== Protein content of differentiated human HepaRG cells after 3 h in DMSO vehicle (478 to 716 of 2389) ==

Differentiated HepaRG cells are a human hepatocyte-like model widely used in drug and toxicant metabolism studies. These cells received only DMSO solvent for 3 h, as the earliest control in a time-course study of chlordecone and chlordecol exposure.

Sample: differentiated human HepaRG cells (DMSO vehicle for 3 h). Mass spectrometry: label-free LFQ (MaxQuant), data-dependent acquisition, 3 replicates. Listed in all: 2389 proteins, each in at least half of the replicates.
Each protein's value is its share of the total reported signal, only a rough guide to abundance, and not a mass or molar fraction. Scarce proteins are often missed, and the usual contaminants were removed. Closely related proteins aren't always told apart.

• BDH2 (Dehydrogenase/reductase SDR family member 6) [Q9BUT1]	0.04%
• EHD1 (EH domain-containing protein 1) [Q9H4M9]	0.04%
• SLC25A13 (Electrogenic aspartate/glutamate antiporter SLC25A13, mitochondrial) [Q9UJS0]	0.04%
• CARHSP1 (Calcium-regulated heat-stable protein 1) [Q9Y2V2]	0.04%
• PAICS (Bifunctional phosphoribosylaminoimidazole carboxylase/phosphoribosylaminoimidazole succinocarboxamide synthetase) [P22234]	0.039%
• CD59 (CD59 glycoprotein) [P13987]	0.039%
• ADH4 (All-trans-retinol dehydrogenase [NAD(+)] ADH4) [P08319]	0.039%
• NANS (N-acetylneuraminate-9-phosphate synthase) [Q9NR45]	0.039%
• PAFAH1B2 (Platelet-activating factor acetylhydrolase IB subunit alpha2) [P68402]	0.039%
• UQCRH (Cytochrome b-c1 complex subunit 6, mitochondrial) [P07919]	0.039%
• PGRMC1 (Membrane-associated progesterone receptor component 1) [O00264]	0.039%
• CHCHD3 (MICOS complex subunit MIC19) [Q9NX63]	0.039%
• RPL36AL/RPL36A (Ribosomal protein eL42-like) [Q969Q0]	0.039%
• HSP90AB2P (Putative heat shock protein HSP 90-beta 2) [Q58FF8]	0.038%
• CPT2 (Carnitine O-palmitoyltransferase 2, mitochondrial) [P23786]	0.038%
• CCT6A (T-complex protein 1 subunit zeta) [P40227]	0.038%
• ETHE1 (Persulfide dioxygenase ETHE1, mitochondrial) [O95571]	0.038%
• DNPH1 (5-hydroxymethyl-dUMP N-hydrolase) [O43598]	0.038%
• ITGB1 (Integrin beta-1) [P05556]	0.038%
• GPD1 (Glycerol-3-phosphate dehydrogenase [NAD(+)], cytoplasmic) [P21695]	0.038%
• CTSA (Lysosomal protective protein) [P10619]	0.038%
• SEPTIN7 (Septin-7) [Q16181]	0.038%
• MTPN (Myotrophin) [P58546]	0.038%
• SPR (Sepiapterin reductase) [P35270]	0.038%
• RPL37A (Large ribosomal subunit protein eL43) [P61513]	0.038%
• RPL34 (Large ribosomal subunit protein eL34) [P49207]	0.038%
• CAPZA1 (F-actin-capping protein subunit alpha-1) [P52907]	0.037%
• SMG1 (Serine/threonine-protein kinase SMG1) [Q96Q15]	0.037%
• PSMA6 (Proteasome subunit alpha type-6) [P60900]	0.037%
• MPST (3-mercaptopyruvate sulfurtransferase) [P25325]	0.037%
• ANPEP (Aminopeptidase N) [P15144]	0.037%
• CCT5 (T-complex protein 1 subunit epsilon) [P48643]	0.037%
• PTGES3 (Prostaglandin E synthase 3) [Q15185]	0.037%
• AK3 (GTP:AMP phosphotransferase AK3, mitochondrial) [Q9UIJ7]	0.037%
• PTMA (Prothymosin alpha) [P06454]	0.037%
• ETFDH (Electron transfer flavoprotein-ubiquinone oxidoreductase, mitochondrial) [Q16134]	0.037%
• HNRNPA1/HNRNPA1L2 (Heterogeneous nuclear ribonucleoprotein A1) [P09651]	0.037%
• LACTB2 (Endoribonuclease LACTB2) [Q53H82]	0.037%
• HSDL2 (Hydroxysteroid dehydrogenase-like protein 2) [Q6YN16]	0.036%
• SSBP1 (Single-stranded DNA-binding protein, mitochondrial) [Q04837]	0.036%
• TRIM28 (Transcription intermediary factor 1-beta) [Q13263]	0.036%
• CYP4F2 (Cytochrome P450 4F2) [P78329]	0.036%
• PSMA7 (Proteasome subunit alpha type-7) [O14818]	0.036%
• BCKDHA (2-oxoisovalerate dehydrogenase subunit alpha, mitochondrial) [P12694]	0.036%
• SNF8 (Vacuolar-sorting protein SNF8) [Q96H20]	0.036%
• BTF3 (Transcription factor BTF3) [P20290]	0.036%
• SIAE (Sialate O-acetylesterase) [Q9HAT2]	0.036%
• XRCC6 (X-ray repair cross-complementing protein 6) [P12956]	0.035%
• UGP2 (UTP--glucose-1-phosphate uridylyltransferase) [Q16851]	0.035%
• NARS1 (Asparagine--tRNA ligase, cytoplasmic) [O43776]	0.035%
• DHRS4 (Dehydrogenase/reductase SDR family member 4) [Q9BTZ2]	0.035%
• CLIC1 (Chloride intracellular channel protein 1) [O00299]	0.035%
• FDXR (NADPH:adrenodoxin oxidoreductase, mitochondrial) [P22570]	0.035%
• RPS27 (Small ribosomal subunit protein eS27) [P42677]	0.035%
• UGT2B4 (UDP-glucuronosyltransferase 2B4) [P06133]	0.035%
• CLTC (Clathrin heavy chain 1) [Q00610]	0.035%
• SEC13 (Protein SEC13 homolog) [P55735]	0.035%
• MTHFD1 (C-1-tetrahydrofolate synthase, cytoplasmic) [P11586]	0.035%
• UQCRQ (Cytochrome b-c1 complex subunit 8) [O14949]	0.034%
• ALDH5A1 (Succinate-semialdehyde dehydrogenase, mitochondrial) [P51649]	0.034%
• RCN1 (Reticulocalbin-1) [Q15293]	0.034%
• SCO1 (Protein SCO1 homolog, mitochondrial) [O75880]	0.034%
• GCLC (Glutamate--cysteine ligase catalytic subunit) [P48506]	0.034%
• SLC25A11 (Mitochondrial 2-oxoglutarate/malate carrier protein) [Q02978]	0.034%
• FAHD1 (Oxaloacetate tautomerase FAHD1, mitochondrial) [Q6P587]	0.034%
• S100A9 (Protein S100-A9) [P06702]	0.034%
• NUDT5 (ADP-sugar pyrophosphatase) [Q9UKK9]	0.034%
• SFPQ (Splicing factor, proline- and glutamine-rich) [P23246]	0.033%
• ACO1 (Cytoplasmic aconitate hydratase) [P21399]	0.033%
• UGT1A1 (UDP-glucuronosyltransferase 1A1) [P22309]	0.033%
• VDAC3 (Non-selective voltage-gated ion channel VDAC3) [Q9Y277]	0.033%
• PSMA2 (Proteasome subunit alpha type-2) [P25787]	0.033%
• AK1 (Adenylate kinase isoenzyme 1) [P00568]	0.033%
• DHCR7 (7-dehydrocholesterol reductase) [Q9UBM7]	0.033%
• PA2G4 (Proliferation-associated protein 2G4) [Q9UQ80]	0.033%
• BCAP31 (B-cell receptor-associated protein 31) [P51572]	0.033%
• HEXB (Beta-hexosaminidase subunit beta) [P07686]	0.033%
• FLNB (Filamin-B) [O75369]	0.033%
• SFXN1 (Sideroflexin-1) [Q9H9B4]	0.033%
• CAPZB (F-actin-capping protein subunit beta) [P47756]	0.033%
• LRPPRC (Leucine-rich PPR motif-containing protein, mitochondrial) [P42704]	0.033%
• PSMA3 (Proteasome subunit alpha type-3) [P25788]	0.032%
• BCAT2 (Branched-chain-amino-acid aminotransferase, mitochondrial) [O15382]	0.032%
• SSR4 (Translocon-associated protein subunit delta) [P51571]	0.032%
• FAM162A (Protein FAM162A) [Q96A26]	0.032%
• TMED7 (Transmembrane emp24 domain-containing protein 7) [Q9Y3B3]	0.032%
• DBT (Lipoamide acyltransferase component of branched-chain alpha-keto acid dehydrogenase complex, mitochondrial) [P11182]	0.032%
• ARG1 (Arginase-1) [P05089]	0.032%
• COA3 (Cytochrome c oxidase assembly factor 3 homolog, mitochondrial) [Q9Y2R0]	0.032%
• BCKDHB (2-oxoisovalerate dehydrogenase subunit beta, mitochondrial) [P21953]	0.032%
• LASP1 (LIM and SH3 domain protein 1) [Q14847]	0.032%
• VARS1 (Valine--tRNA ligase) [P26640]	0.031%
• APEH (Acylamino-acid-releasing enzyme) [P13798]	0.031%
• CCT7 (T-complex protein 1 subunit eta) [Q99832]	0.031%
• SRSF2 (Serine/arginine-rich splicing factor 2) [Q01130]	0.031%
• AP2B1 (AP-2 complex subunit beta) [P63010]	0.031%
• PCYOX1 (Prenylcysteine oxidase 1) [Q9UHG3]	0.031%
• OCIAD1 (OCIA domain-containing protein 1) [Q9NX40]	0.031%
• DDOST (Dolichyl-diphosphooligosaccharide--protein glycosyltransferase 48 kDa subunit) [P39656]	0.031%
• ERP44 (Endoplasmic reticulum resident protein 44) [Q9BS26]	0.031%
• PDXK (Pyridoxal kinase) [O00764]	0.031%
• PTGES2 (Prostaglandin E synthase 2) [Q9H7Z7]	0.031%
• SLIRP (SRA stem-loop-interacting RNA-binding protein, mitochondrial) [Q9GZT3]	0.031%
• EIF1AX/EIF1AY (Eukaryotic translation initiation factor 1A, X-chromosomal) [P47813]	0.031%
• ATP2A2 (Sarcoplasmic/endoplasmic reticulum calcium ATPase 2) [P16615]	0.031%
• H2AC14/H2AC12/H2AJ/… (Histone H2A type 1-J) [Q99878]	0.031%
• RANBP1 (Ran-specific GTPase-activating protein) [P43487]	0.031%
• MYDGF (Myeloid-derived growth factor) [Q969H8]	0.03%
• DLAT (Dihydrolipoyllysine-residue acetyltransferase component of pyruvate dehydrogenase complex, mitochondrial) [P10515]	0.03%
• APOE (Apolipoprotein E) [P02649]	0.03%
• HDGF (Hepatoma-derived growth factor) [P51858]	0.03%
• NIT2 (Omega-amidase NIT2) [Q9NQR4]	0.03%
• CKAP4 (Cytoskeleton-associated protein 4) [Q07065]	0.03%
• PSMA4 (Proteasome subunit alpha type-4) [P25789]	0.03%
• ATP5MK (ATP synthase F(0) complex subunit k, mitochondrial) [Q96IX5]	0.03%
• FUS (RNA-binding protein FUS) [P35637]	0.03%
• RPL30 (Large ribosomal subunit protein eL30) [P62888]	0.03%
• CSRP1 (Cysteine and glycine-rich protein 1) [P21291]	0.03%
• TLN1 (Talin-1) [Q9Y490]	0.03%
• EEF1A2 (Elongation factor 1-alpha 2) [Q05639]	0.03%
• HTATIP2 (Protein HTATIP2) [Q9BUP3]	0.029%
• ALCAM (CD166 antigen) [Q13740]	0.029%
• LMNA (Prelamin-A/C) [P02545]	0.029%
• YWHAH (14-3-3 protein eta) [Q04917]	0.029%
• RHOC (Rho-related GTP-binding protein RhoC) [P08134]	0.029%
• RPL29 (Large ribosomal subunit protein eL29) [P47914]	0.029%
• TP53I3 (Quinone oxidoreductase PIG3) [Q53FA7]	0.029%
• CRAT (Carnitine O-acetyltransferase) [P43155]	0.029%
• GCLM (Glutamate--cysteine ligase regulatory subunit) [P48507]	0.029%
• UQCRFS1/UQCRFS1P1 (Cytochrome b-c1 complex subunit Rieske, mitochondrial) [P47985]	0.029%
• ATIC (Bifunctional purine biosynthesis protein ATIC) [P31939]	0.029%
• SFN (14-3-3 protein sigma) [P31947]	0.029%
• SRI (Sorcin) [P30626]	0.029%
• NDUFA5 (NADH dehydrogenase [ubiquinone] 1 alpha subcomplex subunit 5) [Q16718]	0.029%
• RAB5C (Ras-related protein Rab-5C) [P51148]	0.029%
• ACADL (Long-chain specific acyl-CoA dehydrogenase, mitochondrial) [P28330]	0.029%
• RPL19 (Large ribosomal subunit protein eL19) [P84098]	0.029%
• HAGH (Hydroxyacylglutathione hydrolase, mitochondrial) [Q16775]	0.029%
• ECHDC2 (Enoyl-CoA hydratase domain-containing protein 2, mitochondrial) [Q86YB7]	0.029%
• TECR (Very-long-chain enoyl-CoA reductase) [Q9NZ01]	0.029%
• STOM (Stomatin) [P27105]	0.028%
• CAV1 (Caveolin-1) [Q03135]	0.028%
• CAP1 (Adenylyl cyclase-associated protein 1) [Q01518]	0.028%
• NDUFS8 (NADH dehydrogenase [ubiquinone] iron-sulfur protein 8, mitochondrial) [O00217]	0.028%
• RAB10 (Ras-related protein Rab-10) [P61026]	0.028%
• ACP1 (Low molecular weight phosphotyrosine protein phosphatase) [P24666]	0.028%
• CYB5B (Cytochrome b5 type B) [O43169]	0.028%
• PSMC3 (26S proteasome regulatory subunit 6A) [P17980]	0.028%
• GSTT1 (Glutathione S-transferase theta-1) [P30711]	0.028%
• ATP6V1A (V-type proton ATPase catalytic subunit A) [P38606]	0.028%
• ACTR2 (Actin-related protein 2) [P61160]	0.028%
• SEPTIN9 (Septin-9) [Q9UHD8]	0.028%
• ATOX1 (Copper transport protein ATOX1) [O00244]	0.028%
• ACSL4 (Long-chain-fatty-acid--CoA ligase 4) [O60488]	0.028%
• H6PD (GDH/6PGL endoplasmic bifunctional protein) [O95479]	0.028%
• STOML2 (Stomatin-like protein 2, mitochondrial) [Q9UJZ1]	0.028%
• MGST3 (Glutathione S-transferase 3, mitochondrial) [O14880]	0.028%
• GALK1 (Galactokinase) [P51570]	0.028%
• CYP4F11 (Cytochrome P450 4F11) [Q9HBI6]	0.028%
• FMO3 (Flavin-containing monooxygenase 3) [P31513]	0.028%
• ACOX1 (Peroxisomal acyl-coenzyme A oxidase 1) [Q15067]	0.028%
• TTN (Titin) [Q8WZ42]	0.028%
• GGH (Gamma-glutamyl hydrolase) [Q92820]	0.028%
• VAPA (Vesicle-associated membrane protein-associated protein A) [Q9P0L0]	0.028%
• CREG1 (Protein CREG1) [O75629]	0.028%
• HNRNPU (Heterogeneous nuclear ribonucleoprotein U) [Q00839]	0.028%
• MTTP (Microsomal triglyceride transfer protein large subunit) [P55157]	0.028%
• HSPA4 (Heat shock 70 kDa protein 4) [P34932]	0.028%
• PPP2R1A (Serine/threonine-protein phosphatase 2A 65 kDa regulatory subunit A alpha isoform) [P30153]	0.028%
• HIGD1A (HIG1 domain family member 1A, mitochondrial) [Q9Y241]	0.028%
• GALE (UDP-glucose 4-epimerase) [Q14376]	0.027%
• IARS2 (Isoleucine--tRNA ligase, mitochondrial) [Q9NSE4]	0.027%
• NDUFB5 (NADH dehydrogenase [ubiquinone] 1 beta subcomplex subunit 5, mitochondrial) [O43674]	0.027%
• FKBP3 (Peptidyl-prolyl cis-trans isomerase FKBP3) [Q00688]	0.027%
• RPS28 (Small ribosomal subunit protein eS28) [P62857]	0.027%
• PGM2 (Phosphopentomutase) [Q96G03]	0.027%
• SLC25A10 (Mitochondrial dicarboxylate carrier) [Q9UBX3]	0.027%
• RPL38 (Large ribosomal subunit protein eL38) [P63173]	0.027%
• LAMP1 (Lysosome-associated membrane glycoprotein 1) [P11279]	0.027%
• MCEE (Methylmalonyl-CoA epimerase, mitochondrial) [Q96PE7]	0.027%
• ACTR1A (Alpha-centractin) [P61163]	0.027%
• NONO (Non-POU domain-containing octamer-binding protein) [Q15233]	0.027%
• PSMD4 (26S proteasome non-ATPase regulatory subunit 4) [P55036]	0.027%
• TUBB6 (Tubulin beta-6 chain) [Q9BUF5]	0.027%
• SEPTIN11 (Septin-11) [Q9NVA2]	0.027%
• LTA4H (Leukotriene A-4 hydrolase) [P09960]	0.027%
• CA2 (Carbonic anhydrase 2) [P00918]	0.027%
• IDH3G (Isocitrate dehydrogenase [NAD] subunit gamma, mitochondrial) [P51553]	0.027%
• PPP2CA/PPP2CB (Serine/threonine-protein phosphatase 2A catalytic subunit alpha isoform) [P67775]	0.027%
• KHSRP (Far upstream element-binding protein 2) [Q92945]	0.027%
• DDI2 (Protein DDI1 homolog 2) [Q5TDH0]	0.026%
• PABPC1 (Polyadenylate-binding protein 1) [P11940]	0.026%
• NDUFS1 (NADH-ubiquinone oxidoreductase 75 kDa subunit, mitochondrial) [P28331]	0.026%
• SLC67A1 (Solute carrier family 67 member A1) [Q96BI1]	0.026%
• BAX (Apoptosis regulator BAX) [Q07812]	0.026%
• HNRNPM (Heterogeneous nuclear ribonucleoprotein M) [P52272]	0.026%
• AFG3L2 (Mitochondrial inner membrane m-AAA protease component AFG3L2) [Q9Y4W6]	0.026%
• SCARB2 (Lysosome membrane protein 2) [Q14108]	0.026%
• PBLD (Phenazine biosynthesis-like domain-containing protein) [P30039]	0.026%
• TMED9 (Transmembrane emp24 domain-containing protein 9) [Q9BVK6]	0.026%
• CAPNS1 (Calpain small subunit 1) [P04632]	0.026%
• PDZK1/PDZK1P1 (Na(+)/H(+) exchange regulatory cofactor NHE-RF3) [Q5T2W1]	0.026%
• GUSB (Beta-glucuronidase) [P08236]	0.026%
• PDLIM5 (PDZ and LIM domain protein 5) [Q96HC4]	0.026%
• RRBP1 (Ribosome-binding protein 1) [Q9P2E9]	0.025%
• GRPEL1 (GrpE protein homolog 1, mitochondrial) [Q9HAV7]	0.025%
• RAB7A (Ras-related protein Rab-7a) [P51149]	0.025%
• PSMB4 (Proteasome subunit beta type-4) [P28070]	0.025%
• SUMF2 (Inactive C-alpha-formylglycine-generating enzyme 2) [Q8NBJ7]	0.025%
• COASY (Bifunctional coenzyme A synthase) [Q13057]	0.025%
• RPS26/RPS26P11 (Small ribosomal subunit protein eS26) [P62854]	0.025%
• EIF4H (Eukaryotic translation initiation factor 4H) [Q15056]	0.025%
• GNB1 (Guanine nucleotide-binding protein G(I)/G(S)/G(T) subunit beta-1) [P62873]	0.025%
• UGT2A3 (UDP-glucuronosyltransferase 2A3) [Q6UWM9]	0.025%
• ATP1B1 (Sodium/potassium-transporting ATPase subunit beta-1) [P05026]	0.025%
• SRP9 (Signal recognition particle 9 kDa protein) [P49458]	0.025%
• PON2 (Serum paraoxonase/arylesterase 2) [Q15165]	0.025%
• AGPS (Alkyldihydroxyacetonephosphate synthase, peroxisomal) [O00116]	0.025%
• APEX1 (DNA repair nuclease/redox regulator APEX1) [P27695]	0.025%
• FAHD2A/FAHD2B (Oxaloacetate tautomerase FAHD2A, mitochondrial) [Q96GK7]	0.025%
• REEP6 (Receptor expression-enhancing protein 6) [Q96HR9]	0.025%
• TMEM256 (Transmembrane protein 256) [Q8N2U0]	0.025%
• CYP2C9 (Cytochrome P450 2C9) [P11712]	0.025%
• CPT1A (Carnitine O-palmitoyltransferase 1, liver isoform) [P50416]	0.024%
• DPP4 (Dipeptidyl peptidase 4) [P27487]	0.024%
• TIMM10 (Mitochondrial import inner membrane translocase subunit Tim10) [P62072]	0.024%
• ADH6 (Alcohol dehydrogenase 6) [P28332]	0.024%
• IMPDH2 (Inosine-5'-monophosphate dehydrogenase 2) [P12268]	0.024%
• SRPRB (Signal recognition particle receptor subunit beta) [Q9Y5M8]	0.024%
• GSTZ1 (Maleylacetoacetate isomerase) [O43708]	0.024%
• LHPP (Phospholysine phosphohistidine inorganic pyrophosphate phosphatase) [Q9H008]	0.024%
• SEC23A (Protein transport protein Sec23A) [Q15436]	0.024%
• GLB1 (Beta-galactosidase) [P16278]	0.024%
• UBE2N (Ubiquitin-conjugating enzyme E2 N) [P61088]	0.024%
• LETM1 (Mitochondrial proton/calcium exchanger protein) [O95202]	0.024%
• RTCB (RNA-splicing ligase RtcB homolog) [Q9Y3I0]	0.024%
• FABP1 (Fatty acid-binding protein, liver) [P07148]	0.024%
• DNAJA2 (DnaJ homolog subfamily A member 2) [O60884]	0.024%
• RPL39P5/RPL39 (Putative ribosomal protein eL39-like 5) [Q59GN2]	0.024%